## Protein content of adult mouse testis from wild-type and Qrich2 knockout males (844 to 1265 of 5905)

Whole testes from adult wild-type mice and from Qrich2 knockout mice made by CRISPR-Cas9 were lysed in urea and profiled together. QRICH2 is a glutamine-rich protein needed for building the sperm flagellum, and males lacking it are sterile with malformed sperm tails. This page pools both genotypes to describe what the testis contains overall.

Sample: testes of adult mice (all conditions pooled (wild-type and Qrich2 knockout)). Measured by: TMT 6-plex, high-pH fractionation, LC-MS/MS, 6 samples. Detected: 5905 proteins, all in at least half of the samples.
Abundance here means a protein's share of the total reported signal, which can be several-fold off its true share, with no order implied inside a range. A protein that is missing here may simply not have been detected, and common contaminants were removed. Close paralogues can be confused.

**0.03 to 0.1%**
* Aldh1a2 [Q62148]
* Arglu1 [Q3UL36]
* Arhgdia [Q99PT1]
* Cars1 [Q9ER72]
* Cep55 [Q8BT07]
* Chd4 [Q6PDQ2]
* Ddhd1 [Q80YA3]
* Ddx23 [D3Z0M9]
* Eif4a3 [Q91VC3]
* Gmfb [Q9CQI3]
* Gsta2 [P10648]
* Hint1 [P70349]
* Hnrnpc [Q9Z204]
* Hsd3b6 [O35469]
* Ift88 [Q61371]
* Lrrc47 [Q505F5]
* Mdn1 [J3QMC5]
* Msn [P26041]
* Mtarc2 [Q922Q1]
* Rb1cc1 [Q9ESK9]
* Rpap3 [Q9D706]
* Stim1 [P70302]
* Tekt5 [G5E8A8]
* Tst [P52196]
* U2af2 [P26369]
* Ybx3 [Q9JKB3]

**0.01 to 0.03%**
* 1700029H14Rik [Q9D4A4]
* Abcf3 [Q8K268]
* Acadm [P45952]
* Acads [Q07417]
* Acadvl [P50544]
* Acot7 [Q91V12]
* Acsl1 [P41216]
* Acss2 [Q9QXG4]
* Actl6a [Q9Z2N8]
* Actr2 [P61161]
* Actrt2 [Q9D9L5]
* Adad1 [Q5SUE7]
* Adam3 [F8VQ03]
* Adam5 [Q3TTE0]
* Adam6a [Q8CGQ1]
* Adprh [P54923]
* Adrm1 [Q9JKV1]
* Adsl [P54822]
* Ahsa1 [Q8BK64]
* Aimp1 [P31230]
* Ak1 [Q9R0Y5]
* Ak3 [Q9WTP7]
* Ak7 [Q9D2H2]
* Ak8 [Q32M07]
* Aldh4a1 [Q8CHT0]
* Allc [Q9JHX6]
* Ankrd48 [D3Z4K0]
* Anp32a [O35381]
* Anxa4 [P97429]
* Ap3d1 [O54774]
* Apeh [Q8R146]
* Appl2 [Q8K3G9]
* Arf5 [P84084]
* Arfgap3 [Q9D8S3]
* Arhgap29 [Q8CGF1]
* Arih1 [Q9Z1K5]
* Asah1 [Q9WV54]
* Aspscr1 [Q8VBT9]
* Atl3 [Q91YH5]
* Atp5pb [Q9CQQ7]
* Atp5pd [Q9DCX2]
* Atp6v1c1 [Q9Z1G3]
* Atxn10 [P28658]
* Bag5 [Q8CI32]
* Baz1a [O88379]
* Bcap31 [Q61335]
* Bcat2 [O35855]
* Bclaf1 [Q8K019]
* Bgn [P28653]
* Bin2 [D3Z6Q9]
* Birc6 [O88738]
* Bpnt2 [Q80V26]
* Ca2 [P00920]
* Cab39 [Q06138]
* Cabyr [Q3KNH8]
* Cacybp [Q9CXW3]
* Calr3 [Q9D9Q6]
* Calu [O35887]
* Cbr1 [P48758]
* Ccar1 [Q8CH18]
* Ccdc186 [Q8C9S4]
* Ccdc88a [Q5SNZ0]
* Ccdc91 [Q9D8L5]
* Ccin [Q8CDE2]
* Cd109 [Q8R422]
* Cdc5l [Q6A068]
* Cdk5 [P49615]
* Cdk5rap3 [Q99LM2]
* Cdv3 [Q4VAA2]
* Celf1 [P28659]
* Cep131 [Q62036]
* Ces1c [P23953]
* Cetn4 [Q8K4K1]
* Cfap298 [Q8BL95]
* Cfh [P06909]
* Chdh [Q8BJ64]
* Cherp [Q8CGZ0]
* Chmp2a [Q9DB34]
* Chmp2b [Q8BJF9]
* Chmp4b [Q9D8B3]
* Ckb [Q04447]
* Clint1 [Q99KN9]
* Clmn [Q8C5W0]
* Clpb [Q60649]
* Clta [O08585]
* Cog3 [Q8CI04]
* Cog4 [Q8R1U1]
* Cog6 [Q8R3I3]
* Cog7 [Q3UM29]
* Col1a2 [Q01149]
* Col22a1 [E9Q7P1]
* Col6a4 [A2AX52]
* Cops2 [P61202]
* Cops3 [O88543]
* Cops5 [O35864]
* Cops6 [O88545]
* Cpq [Q9WVJ3]
* Cryz [P47199]
* Csnk1a1 [H7BXB1]
* Csrp1 [P97315]
* Cstf2t [Q8C7E9]
* Ctnnbl1 [Q9CWL8]
* Ctps1 [P70698]
* Ctsb [P10605]
* Cul1 [Q9WTX6]
* Cul4a [Q3TCH7]
* Cul4b [A2A432]
* Cyrib [Q921M7]
* Dcn [P28654]
* Ddx43 [D3Z6P9]
* Dlst [Q9D2G2]
* Dnah10 [D3YYQ8]
* Dnah2 [P0C6F1]
* Dnah6 [E9Q0B6]
* Dnai1 [Q8C0M8]
* Dnajb11 [Q99KV1]
* Dnajc2 [P54103]
* Dnali1 [Q8BVN8]
* Dock7 [Q8R1A4]
* Dpysl2 [O08553]
* Drap1 [Q9D6N5]
* Dst [Q91ZU6]
* Dstn [Q9R0P5]
* Dtymk [P97930]
* Dync1li1 [Q8R1Q8]
* Dynll2 [Q9D0M5]
* Ech1 [O35459]
* Efcab5 [A0JP43]
* Efhd2 [Q9D8Y0]
* Eif2a [Q8BJW6]
* Eif2s2 [Q99L45]
* Eif3e [P60229]
* Eif3f [Q9DCH4]
* Eif3g [Q9Z1D1]
* Eif3h [Q91WK2]
* Eif3j1/Eif3j2 [Q3UGC7]
* Eif4b [Q8BGD9]
* Eif4h [Q9WUK2]
* Elapor1 [A2AFS3]
* Epb41l3 [Q9WV92]
* Ero1a [Q8R180]
* Etfb [Q9DCW4]
* Fam118b [Q8C569]
* Fdx1 [P46656]
* Fdxr [Q61578]
* Fgg [Q8VCM7]
* Fhl4 [Q8CDC8]
* Fkbp3 [Q62446]
* Fn1 [P11276]
* Fscb [A1EGX6]
* Glipr1l1 [Q9DAG6]
* Golga2 [Q921M4]
* Golga5 [Q9QYE6]
* Golgb1 [E9QAH1]
* Gps1 [Q99LD4]
* Gpt2 [Q8BGT5]
* Grpel1 [Q99LP6]
* Gsk3a [Q2NL51]
* Gsr [P47791]
* Gsta4 [P24472]
* Gtf2e1 [Q9D0D5]
* H1f3 [Q3U292]
* Habp4 [Q9JKS5]
* Hbs1l [Q69ZS7]
* Hdac1 [O09106]
* Hdgfl1 [Q2VPR5]
* Hgs [Q99LI8]
* Hnrnpdl [Q9Z130]
* Hnrnpf [Q9Z2X1]
* Hnrnph3 [D3YWT1]
* Hnrnpr [Q8VHM5]
* Hsdl2 [Q2TPA8]
* Htatip2 [Q9Z2G9]
* Htatsf1 [Q8BGC0]
* Htt [P42859]
* Iah1 [Q9DB29]
* Iars2 [Q8BIJ6]
* Idi1 [P58044]
* Igkc [Q58EU8]
* Iqcn [A0A1D5RMD1]
* Iqgap1 [Q9JKF1]
* Itpr1 [P11881]
* Kif15 [Q6P9L6]
* Klc2 [O88448]
* Lactb [Q9EP89]
* Lama2 [Q60675]
* Lancl1 [O89112]
* Lancl2 [Q9JJK2]
* Lbr [Q3U9G9]
* Lman1 [Q9D0F3]
* Lnpk [Q7TQ95]
* Lrba [Q9ESE1]
* Lrp1 [Q91ZX7]
* Lrrc34 [Q9DAM1]
* Lrrc37 [A2A9H6]
* Lrrc46 [Q9DAP0]
* Luc7l3 [Q5SUF2]
* Lum [P51885]
* Lypd10 [Q810N3]
* Lypd4 [Q8BVP6]
* Map7 [O88735]
* Mapre3 [Q6PER3]
* Mat2a [Q3THS6]
* Mcm2 [P97310]
* Mcm6 [P97311]
* Mov10 [P23249]
* Msto1 [Q2YDW2]
* Mycbp [Q9EQS3]
* Myl6 [Q60605]
* Mylk [Q6PDN3]
* Myo6 [Q64331]
* Naa25 [Q8BWZ3]
* Naca [P70670]
* Nae1 [Q8VBW6]
* Naga [Q9QWR8]
* Naglu [O88325]
* Nampt [Q99KQ4]
* Nap1l1 [P28656]
* Nap1l4 [Q78ZA7]
* Ncbp1 [Q3UYV9]
* Nck1 [Q99M51]
* Ndufs3 [Q9DCT2]
* Niban1 [Q3UW53]
* Nipsnap2 [O55126]
* Nmes1 [Q810Q5]
* Nmt2 [O70311]
* Nphp1 [Q9QY53]
* Npl [Q9DCJ9]
* Nub1 [P54729]
* Nudt21 [Q9CQF3]
* Nup205 [B9EJ54]
* Nup54 [Q8BTS4]
* Nutf2 [P61971]
* Nxf1 [Q99JX7]
* Oat [P29758]
* Ogdhl [B2RXT3]
* Ogn [Q62000]
* Oplah [Q8K010]
* Osbp [Q3B7Z2]
* Otub1 [Q7TQI3]
* Oxct1 [Q9D0K2]
* Paics [Q9DCL9]
* Pbk [Q9JJ78]
* Pccb [Q99MN9]
* Pdhx [Q8BKZ9]
* Pdia5 [Q921X9]
* Pdpk1 [Q9Z2A0]
* Pelo [Q80X73]
* Pfkm [P47857]
* Pgam1 [Q9DBJ1]
* Pgrmc1 [O55022]
* Phpt1 [Q9DAK9]
* Phyhipl [Q8BGT8]
* Pla2g6 [P97819]
* Plg [P20918]
* Plxnb2 [B2RXS4]
* Polr2a [P08775]
* Polr2b [Q8CFI7]
* Por [P37040]
* Ppa1 [Q9D819]
* Ppa2 [Q91VM9]
* Ppm1a [P49443]
* Ppm1g [Q61074]
* Ppme1 [Q8BVQ5]
* Ppp1r12a [Q9DBR7]
* Ppp1r7 [Q3UM45]
* Ppp2ca [P63330]
* Ppp3cc [P48455]
* Ppp6c [Q9CQR6]
* Prdx4 [B1AZS9]
* Prdx5 [P99029]
* Prkra [Q9WTX2]
* Prrc2c [Q3TLH4]
* Psma2 [P49722]
* Psma7 [Q9Z2U0]
* Psmb1 [O09061]
* Psmb4 [P99026]
* Psmb6 [Q60692]
* Psmd8 [Q9CX56]
* Psmd9 [Q9CR00]
* Psme1 [P97371]
* Psme2 [P97372]
* Ptbp1 [P17225]
* Ptpa [P58389]
* QNG1 [G3X8U3]
* Rab10 [P61027]
* Rab18 [P35293]
* Rad50 [P70388]
* Rangap1 [P46061]
* Rbbp6 [P97868]
* Rbm39 [Q8VH51]
* Rif1 [Q6PR54]
* Rnh1 [Q91VI7]
* Ropn1 [Q9ESG2]
* Rpa1 [Q8VEE4]
* Rpl23a [P62751]
* Rpl3 [P27659]
* Rpl30 [P62889]
* Rpl32 [P62911]
* Rpl35a [O55142]
* Rps11 [P62281]
* Rps16 [P14131]
* Rps17 [P63276]
* Rps4x [P62702]
* RtcA [Q9D7H3]
* Sacm1l [Q9EP69]
* Sar1a [P36536]
* Sarnp [Q9D1J3]
* Saxo4 [Q148A4]
* Sbds [P70122]
* Scp2 [P32020]
* Sec16a [E9QAT4]
* Sec23a [Q01405]
* Sel1l [Q9Z2G6]
* Septin14 [Q9DA97]
* Serpina1a/Serpina1c [P07758]
* Set [Q9EQU5]
* Sh3gl3 [Q62421]
* Slc25a5 [P51881]
* Slc27a1 [Q60714]
* Sltm [Q8CH25]
* Smarcc2 [Q6PDG5]
* Smc6 [Q924W5]
* Smu1 [Q3UKJ7]
* Snrpd2 [P62317]
* Snx3 [O70492]
* Snx6 [Q6P8X1]
* Spaca4 [Q80ZQ0]
* Spag16 [Q8K450]
* Spag17 [Q5S003]
* Spcs2 [Q9CYN2]
* Spr [Q64105]
* Srp54 [P14576]
* Srp68 [Q8BMA6]
* Srsf7 [Q8BL97]
* Ssrp1 [Q08943]
* Ssx2ip [Q8VC66]
* Stk33 [Q924X7]
* Stk39 [Q9Z1W9]
* Stt3b [Q3TDQ1]
* Sub1 [P11031]
* Sult1e1 [P49891]
* Syap1 [Q9D5V6]
* Sycp1 [Q62209]
* Sycp2 [Q9CUU3]
* Sympk [Q80X82]
* Tacc1 [Q6Y685]
* Tarbp2 [P97473]
* Tars1 [Q9D0R2]
* Tbc1d1 [Q60949]
* Tbl2 [Q9R099]
* Tdrkh [Q80VL1]
* Tekt2 [Q922G7]
* Tes [P47226]
* Tex2 [Q6ZPJ0]
* Thumpd1 [Q99J36]
* Thyn1 [Q91YJ3]
* Tln2 [Q71LX4]
* Tm9sf2 [P58021]
* Tmed10 [Q9D1D4]
* Tmem247 [Q497K7]
* Tmf1 [B9EKI3]
* Tmsb10 [Q6ZWY8]
* Tnpo1 [Q8BFY9]
* Tppp2 [Q0P5Y3]
* Trafd1 [Q3UDK1]
* Trnt1 [Q8K1J6]
* Tsn [Q62348]
* Tsnax [Q9QZE7]
* Ttc12 [Q8BW49]
* Tuba3a [P05214]
* Tubb3 [Q9ERD7]
* Tubb5 [P99024]
* Tulp2 [P46686]
* Txndc12 [Q9CQU0]
* Ubap2l [Q80X50]
* Ube2l3 [P68037]
* Ube2v2 [Q9D2M8]
* Ube3a [O08759]
* Ube4a [E9Q735]
* Ubr5 [Q80TP3]
* Ubxn1 [Q922Y1]
* Ubxn4 [Q8VCH8]
* Ufd1 [P70362]
* Uggt2 [E9Q4X2]
* Ugt1a6 [Q64435]
* Uqcrb [Q9D855]
* Uqcrfs1 [Q9CR68]
* Vat1 [Q62465]
* Vps26a [P40336]
* Wdr33 [Q8K4P0]
* Xpo7 [Q9EPK7]
* Ykt6 [Q9CQW1]
* Ylpm1 [Q9R0I7]
* Zmynd8 [A2A485]
* Zyx [Q62523]